Mus musculus Paqr9, Membrane progesterone receptor epsilon

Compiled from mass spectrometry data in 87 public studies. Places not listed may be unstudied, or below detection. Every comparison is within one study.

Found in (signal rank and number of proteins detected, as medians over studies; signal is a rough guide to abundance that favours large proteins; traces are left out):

hepatocytes: rank 1500 of 6600 (3 studies, 1400 to 4300)
kidney tubules: rank 1900 of 6100 (2 studies, 1500 to 2200)
subcutaneous adipose tissue: rank 2300 of 8700 (1 study)
visceral adipose tissue: rank 2400 of 8700 (1 study)
liver: rank 2000 of 5300 (59 studies, middle half 1500 to 2400)
dorsal root ganglion: rank 2700 of 8800 (2 studies, 2400 to 3100)
subcutaneous white adipose tissue: rank 2700 of 6900 (2 studies, 2000 to 3400)
splenic red pulp macrophages: rank 2700 of 6400 (1 study)
cardiomyocytes: rank 2600 of 5500 (1 study)
epididymal white adipose tissue: rank 3000 of 6700 (2 studies, 2100 to 3800)
brown adipose tissue: rank 3500 of 7000 (2 studies, 3400 to 3500)
adipose tissue: rank 3400 of 6500 (1 study)
kidney: rank 3700 of 7000 (6 studies, 1800 to 5700)
heart: rank 3800 of 6000 (3 studies, 2200 to 4700)
hippocampal neurons: rank 4200 of 7300 (2 studies, 3900 to 4500)
cortical neurons: rank 4300 of 6900 (1 study)
spleen: rank 5100 of 8300 (3 studies, 3500 to 5400)
brain: rank 7300 of 11000 (1 study)

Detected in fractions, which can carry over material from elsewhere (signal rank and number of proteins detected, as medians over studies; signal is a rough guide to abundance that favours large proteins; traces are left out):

liver, membranes: rank 890 of 3500 (1 study)
liver, cytoplasm: rank 1900 of 6600 (1 study)

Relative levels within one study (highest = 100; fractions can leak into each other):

liver 100, kidney 29, brain 11
liver 100, kidney 40, brain 21
dorsal root ganglion 100, dorsal spinal cord 21

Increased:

4 weeks vs 1 week of age — kidney of C57BL/6J mice — 3.9-fold (n=10)
Coasy ASO vs control ASO, both on CDAHFD — liver of mice — 1.5-fold (n=6)
NPLC0393 vs no NPLC0393, both with CCl4 — liver of male C57BL/6 mice — 1.4-fold (n=3)
high-fat diet vs normal chow diet — liver of adult male C57BL/6J mice — 3.1-fold (n=2)
p62 S351A knock-in vs p62 wild type, both with hepatocyte Atg7 knockout — cytoplasmic fraction of livers from 3-month-old C57BL/6 mice — 5.6-fold
p62 T352A knock-in vs p62 wild type, both with hepatocyte Atg7 knockout — cytoplasmic fraction of livers from 3-month-old C57BL/6 mice — 4.8-fold
C26 tumour-bearing cachexia vs PBS control, both vehicle-treated — liver of adult male CD2F1 mice — 2.5-fold (n=4)
high-fat diet in low responders vs control diet — subcutaneous white adipose tissue of adult male C57BL/6 mice — 3.7-fold (n=5)
cold (5 °C) vs thermoneutral (30 °C), 3 weeks — subcutaneous white adipose tissue of male C57BL/6J mice — 1.6-fold (n=5)
high-fat diet vs control diet — visceral white adipose tissue of adult male C57BL/6 mice — 3.5-fold (n=6)
high-fat diet in low responders vs control diet — visceral white adipose tissue of adult male C57BL/6 mice — 3.2-fold (n=6)

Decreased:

4 weeks vs 1 week of age — brain of C57BL/6J mice — 1.7-fold (n=9)
Emc3 knockout vs floxed control — brown adipose tissue of mice — 4.4-fold (n=3)
day 3 vs day 0 of reprogramming, CYLD-deficient — mouse embryonic fibroblasts and early iPSC colonies during reprogramming with Yamanaka factors — 6.9-fold (n=3)
medium from Atg7 knockout adipocytes vs medium from wild type adipocytes, both on high-fat diet — medium conditioned for 24 h by gonadal white adipose tissue adipocytes from high-fat-diet-fed mice — 8.7-fold (n=4)
DEN-induced tumor vs saline-treated liver — mitochondria isolated from liver of adult C3H/HeJ mice — 2.6-fold (n=8)
DEN-induced tumor vs nontumor tissue of DEN-treated mice — mitochondria isolated from liver of adult C3H/HeJ mice — 1.7-fold (n=9)
CGI-58 ASO vs control ASO, both on CDAHFD — liver of mice fed a choline-deficient, L-amino acid-defined, high-fat diet — 1.8-fold (n=6)
CCl4 vs olive oil control — liver of male C57BL/6 mice — 1.6-fold (n=3)
hepatocyte Tsc1 knockout vs wild type — livers of adult female mice after 24 h fasting — 1.4-fold (n=4)
hepatocyte Tsc1 knockout with RagA GTP vs wild type — livers of adult female mice after 24 h fasting — 2.3-fold (n=4)
high-fat diet vs regular chow diet, 3 months — liver of Ldlr-deficient mice — 1.8-fold (n=6)
liver-specific Lonp1 knockout vs wild type — liver of mice — 3-fold (n=3)
hepatocyte-specific Atg7 knockout vs control — cytoplasmic fraction of livers from 3-month-old C57BL/6 mice — 5.1-fold
long-acting glucagon analogue vs vehicle, chow diet — liver of mice — 3.9-fold (n=4)

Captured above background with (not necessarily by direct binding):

photocatalyst CAT-S labeling vs no-catalyst control — streptavidin pull-downs of mitochondrial proximity-labeled proteins from dissociated kidney cells of healthy C57BL/6 mice — 2.2-fold (n=3)

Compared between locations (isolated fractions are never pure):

dorsal spinal cord vs dorsal root ganglia — Mus musculus — 4.8-fold lower (n=6)
cranial vs spinal motor neurons, both untreated at 0 h — Mus musculus — 1.8-fold lower (n=2)
kidney vs liver, ZT4 — Mus musculus nuclear extract — 5.9-fold lower (n=3)
kidney vs liver, ZT7 — Mus musculus nuclear extract — 15-fold lower (n=3)
lobule layer 8 vs lobule layer 1 — hepatocytes sorted by CD73 and E-cadherin from mouse liver — 2.1-fold lower (n=5)
liver vs brain — Mus musculus — 9-fold higher (n=2)
liver vs brain — Mus musculus — 4.7-fold higher (n=2)
lung vs liver, ZT7 — Mus musculus nuclear extract — quantified only in Liver ZT7 (n=3)
lung vs liver, ZT10 — Mus musculus nuclear extract — quantified only in Liver ZT10 (n=3)

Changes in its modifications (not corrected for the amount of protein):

S33 phosphorylation (Q6TCG2): pilocarpine-induced status epilepticus vs mock treatment, both 4 h after, diazepam given to both — hippocampus of adult male C57BL/6N mice — 1.9-fold higher (n=4)
S33 phosphorylation (Q6TCG2): pilocarpine-induced status epilepticus vs mock treatment, both 24 h after, diazepam given to both — hippocampus of adult male C57BL/6N mice — 1.4-fold higher (n=4)
S33 phosphorylation (Q6TCG2): long-acting glucagon analogue vs vehicle, chow diet — liver of mice — 2.4-fold lower (n=4)